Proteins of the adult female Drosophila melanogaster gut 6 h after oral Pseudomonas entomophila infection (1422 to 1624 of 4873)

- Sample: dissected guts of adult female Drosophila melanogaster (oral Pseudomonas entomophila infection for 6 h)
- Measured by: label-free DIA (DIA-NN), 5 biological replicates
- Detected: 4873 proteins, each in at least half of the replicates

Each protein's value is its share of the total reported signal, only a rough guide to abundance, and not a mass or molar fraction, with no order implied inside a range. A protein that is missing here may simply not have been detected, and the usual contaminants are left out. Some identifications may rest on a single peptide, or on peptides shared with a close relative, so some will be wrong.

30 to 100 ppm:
- Abp1, Drebrin-like protein
- AGBE, 1,4-alpha-glucan branching enzyme
- AIMP1, AaRS-interacting multifunctional protein 1
- AIMP3, AaRS-interacting multifunctional protein 3
- alphaSnap, Alpha-soluble NSF attachment protein
- Ank, Ankyrin, isoform B
- AP-1mu, Adaptor protein complex 1, mu subunit
- Apoltp, Apolipoprotein lipid transfer particle
- ArgRS, Probable arginine--tRNA ligase, cytoplasmic
- Arp3, Actin-related protein 3
- Arpc3A, Actin-related protein 2/3 complex subunit 3
- Arpc3B, Actin-related protein 2/3 complex subunit 3
- arx, Gametocyte-specific factor 1 homolog
- Atg8a, Autophagy-related 8a, isoform A
- BcDNA:LD24586, Ribosome biogenesis regulatory protein
- BEST:GH11240, Bifunctional purine biosynthesis protein ATIC
- blp, Mitochondrial import inner membrane translocase subunit Tim16
- c12.2, C12.2, isoform B
- Calx, Na/Ca-exchange protein, isoform G
- Cam, Calmodulin
- CASK, Peripheral plasma membrane protein CASK
- Cdc37, Hsp90 co-chaperone Cdc37
- Cds, Phosphatidate cytidylyltransferase, photoreceptor-specific
- CG11134, Probable methylthioribulose-1-phosphate dehydratase
- CG11334, Methylthioribose-1-phosphate isomerase
- CG12375, Beta-lactamase-like protein 2 homolog
- CG17931, Putative SERF-like protein
- CG30022;CG30023, Persulfide dioxygenase ETHE1, mitochondrial
- CG31063, Uridine diphosphate glucose pyrophosphatase NUDT14
- CG31367, Uncharacterized protein, isoform C
- CG7090, FI06485p
- CG7483, Eukaryotic initiation factor 4A-III
- CG7611, WD repeat-containing protein 26 homolog
- CG7639, SAM50-like protein CG7639
- CG9951, Coiled-coil domain-containing protein 22 homolog
- Chro, Chromator, isoform A
- CIAPIN1, Anamorsin homolog
- ck, Myosin-VIIa
- cl, Thioredoxin domain-containing protein 17
- Coq8, Coenzyme Q8
- Creld, RE58433p
- CT15357, RE54577p
- CT19744, Uncharacterized protein, isoform B
- CtsF, Cathepsin F
- Cyp6a13, Probable cytochrome P450 6a13
- Cyp6a8/Cyp6a21/Cyp6a18, Cytochrome P450 6a8
- Cyp6a9/Cyp6a21, Cytochrome P450 6a9
- CysRS, Cysteine--tRNA ligase, cytoplasmic
- Ddrgk1, DDRGK domain-containing protein 1
- Dek, Dek, isoform B
- Desat1, Desaturase 1, isoform A
- Dmel\CG10184, LD34157p
- Dmel\CG10512, Uncharacterized protein, isoform A
- Dmel\CG10550, Uncharacterized protein, isoform B
- Dmel\CG10565, DnaJ homolog subfamily C member 2
- Dmel\CG10877, LP04613p
- Dmel\CG1309, GH07444p
- Dmel\CG13324, Salivary secreted peptide
- Dmel\CG13325, GH20325p
- Dmel\CG13510, MIP04282p
- Dmel\CG13658, CHK domain-containing protein
- Dmel\CG14342, IP04288p
- Dmel\CG14630, Gamma-butyrobetaine dioxygenase
- Dmel\CG14820, Zinc carboxypeptidase A 1
- Dmel\CG1486, Pyridoxal-dependent decarboxylase domain-containing protein 1
- Dmel\CG16775, DUF3421 domain-containing protein
- Dmel\CG18135, Glycerophosphocholine phosphodiesterase
- Dmel\CG18493, Serine protease K12H4.7
- Dmel\CG18747, Arrestin_C domain-containing protein
- Dmel\CG30122, Uncharacterized protein, isoform C
- Dmel\CG3734, RE36938p
- Dmel\CG4598, Enoyl-CoA delta isomerase 1, mitochondrial
- Dmel\CG5853, FI22810p1
- Dmel\CG6638, Isovaleryl-CoA dehydrogenase, mitochondrial
- Dmel\CG6908, Uncharacterized protein, isoform A
- Dmel\CG7025, Peptidase_M14 domain-containing protein
- Dmel\CG7071, RE40914p
- Dmel\CG7322, RH57257p
- Dmel\CG7382, Mitochondrial import inner membrane translocase subunit Tim21
- Dmel\CG7806, LD42916p
- Dmel\CG8132, omega-amidase
- Dmel\CG8562, FI02848p
- Dmel\CG8675, CG8675-PA
- Dpck, Dephospho-CoA kinase
- eIF2A, Eukaryotic translation initiation factor 2A
- eIF5, Eukaryotic translation initiation factor 5
- eIF6, Eukaryotic translation initiation factor 6
- EMC1, ER membrane protein complex subunit 1
- EMC6, ER membrane protein complex subunit 6
- EP(3)3622, LD45603p
- FBgn, CG6094 protein
- Fit1, Unc-112-related protein
- frj, Membrane-bound acylglycerophosphatidylinositol O-acyltransferase frj
- frr, Ribosome-recycling factor from Pseudomonas entomophila
- fwe, Calcium channel flower
- Gfat1, Glutamine--fructose-6-phosphate transaminase (isomerizing)
- GlnRS, Probable glutamine--tRNA ligase
- glo, AT27789p
- Glys, Glycogen [starch] synthase
- Gmd, GDP-mannose 4,6 dehydratase
- Hacd1, Very-long-chain (3R)-3-hydroxyacyl-CoA dehydratase
- hfq, RNA-binding protein Hfq from Pseudomonas entomophila
- Hip1, Huntingtin interacting protein 1
- His2A, Histone H2A
- Ho, Heme oxygenase
- hslV, ATP-dependent protease subunit HslV from Pseudomonas entomophila
- Hykk, Hydroxylysine kinase
- infC, Translation initiation factor IF-3 from Pseudomonas entomophila
- Ist1, IST1 homolog
- l(2)tid, DnaJ homolog l(2)tid, mitochondrial
- lap, Phosphatidylinositol-binding clathrin assembly protein LAP
- Lasp, LIM and SH3 domain protein Lasp
- Lerp, Lysosomal enzyme receptor protein, isoform E
- lqfR, Liquid facets-Related, isoform D
- Lsp1alpha/Lsp1beta, Larval serum protein 1 alpha chain
- mago, Protein mago nashi
- Mct1, EG:103B4.3 protein
- mew, Integrin alpha-PS1
- mRpL20, Large ribosomal subunit protein bL20m
- mRpL37, Large ribosomal subunit protein mL37
- mRpL40, Mitochondrial ribosomal protein L40
- mRpL49, Large ribosomal subunit protein mL49
- mRpL54, Large ribosomal subunit protein mL54
- mRpS18B, 28S ribosomal protein S18b, mitochondrial
- msps, Protein mini spindles
- Mtr3, FI01414p
- Myo28B1, Myosin 28B1, isoform B
- ND-23, NADH dehydrogenase (ubiquinone) 23 kDa subunit
- ND-ACP, Acyl carrier protein, mitochondrial
- nito, RNA-binding protein spenito
- Nnp-1, Ribosomal RNA processing protein 1 homolog
- Noa36, Zinc finger protein 330 homolog
- Non2, LD45195p
- NP15.6, NADH dehydrogenase [ubiquinone] 1 beta subcomplex subunit 11, mitochondrial
- NT5E-2, Ecto-5'-nucleotidase 2, isoform A
- nuoA, NADH-quinone oxidoreductase subunit A from Pseudomonas entomophila
- nuoC, NADH-quinone oxidoreductase subunit C/D from Pseudomonas entomophila
- Nup358, E3 SUMO-protein ligase RanBP2
- osi, Electron transfer flavoprotein regulatory factor 1 homolog
- OXA1L, BcDNA.GH02220
- P58IPK, LD25575p
- P5cr-2, Pyrroline-5-carboxylate reductase
- Pak3, Non-specific serine/threonine protein kinase
- papi, Tudor and KH domain-containing protein homolog
- path, Proton-coupled amino acid transporter-like protein pathetic
- pgk, Phosphoglycerate kinase from Pseudomonas entomophila
- Pka-C1, cAMP-dependent protein kinase catalytic subunit 1
- Polr2B, DNA-directed RNA polymerase II subunit RPB2
- Polr2E, RPB5 homolog
- Prat, Amidophosphoribosyltransferase
- Prip, MIP17260p
- proS, Proline--tRNA ligase from Pseudomonas entomophila
- Prosalpha5, Proteasome subunit alpha type-5
- Prx2540-2, Peroxiredoxin 2540-2
- Ptcd3, Small ribosomal subunit protein mS39
- puml, Pummelig, isoform A
- Rad23, UV excision repair protein RAD23
- rdgC, Recombination-associated protein RdgC from Pseudomonas entomophila
- Reg-2, Rhythmically expressed gene 2 protein
- rept, RuvB-like helicase 2
- rho-4, Rhomboid protease
- rl, Mitogen-activated protein kinase ERK-A
- Rnp4F, RNA-binding protein 4F
- RpS5b, Small ribosomal subunit protein uS7B
- rpsH, Small ribosomal subunit protein uS8 from Pseudomonas entomophila
- Sccpdh1, AT14148p
- Scox, AT19154p
- Sec24AB, Secretory 24AB, isoform A
- Sec31, Secretory 31, isoform D
- Sems, Seminase
- sgg, Protein kinase shaggy
- Sh3beta, SH3 domain-binding glutamic acid-rich protein homolog
- SLIRP1, GEO13361p1
- Spase12, Signal peptidase complex subunit 1
- sqa, Spaghetti-squash activator, isoform C
- sthA, Soluble pyridine nucleotide transhydrogenase from Pseudomonas entomophila
- Stim, Stromal interaction molecule homolog
- Stoml2, IP15825p
- sturkopf, Lipid droplet-associated hydrolase
- Su(var)205, Heterochromatin protein 1
- Tango5, FI17817p1
- Tim14, Mitochondrial import inner membrane translocase subunit TIM14
- Tim23, SD19278p
- tko, Small ribosomal subunit protein uS12m
- Top2, DNA topoisomerase 2
- tral, Trailer hitch, isoform H
- trsn, Translin
- tsu, RNA-binding protein 8A
- ttm50, Mitochondrial import inner membrane translocase subunit TIM50-C
- Ubc10, Ubiquitin-conjugating enzyme E2-18 kDa
- Ubc4, Ubiquitin-conjugating enzyme E2-22 kDa
- Uch-L5, Ubiquitin carboxyl-terminal hydrolase
- Uev1A, GEO06356p1
- Ufd1, Ubiquitin fusion degradation protein 1 homolog
- Ufl1, E3 UFM1-protein ligase 1 homolog
- Ufm1, Ubiquitin-fold modifier 1
- Uggt, UDP-glucose:glycoprotein glucosyltransferase
- Usp5, Ubiquitin carboxyl-terminal hydrolase
- Usp7, Ubiquitin carboxyl-terminal hydrolase 7
- Vha100-1, V-type proton ATPase subunit a
- Vps13, Intermembrane lipid transfer protein Vps13
- Yip1d1, Protein YIPF
- ZnT86D, LD23375p